== Drosophila melanogaster Serpin 42Dc, isoform A (Spn42Dc) ==

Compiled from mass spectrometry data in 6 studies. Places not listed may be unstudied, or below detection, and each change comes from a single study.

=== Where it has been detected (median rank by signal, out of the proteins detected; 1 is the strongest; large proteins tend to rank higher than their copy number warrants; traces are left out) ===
* testis	#2400 of 5700 (1 study)
* midgut	#1600 of 2400 (1 study)
* prepupa	#3100 of 6900 (1 study)

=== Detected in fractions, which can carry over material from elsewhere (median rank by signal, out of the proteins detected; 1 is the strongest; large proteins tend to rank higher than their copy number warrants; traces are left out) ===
* L2-4 cells, cytoplasm	#740 of 3300 (1 study)

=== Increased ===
* P. entomophila infection (6 h) vs uninfected [dissected guts of adult male Drosophila melanogaster]: 1.6-fold (n=5)
* P. entomophila infection (16 h) vs uninfected [dissected guts of adult male Drosophila melanogaster]: 2.2-fold (n=5)
* P. entomophila infection (16 h) vs uninfected [dissected guts of adult female Drosophila melanogaster]: 2.1-fold (n=5)

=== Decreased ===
* POLγ exonuclease-deficient mtDNA mutator vs tamas wild-type control [fat body of third instar Drosophila melanogaster larvae]: 1.7-fold (n=4)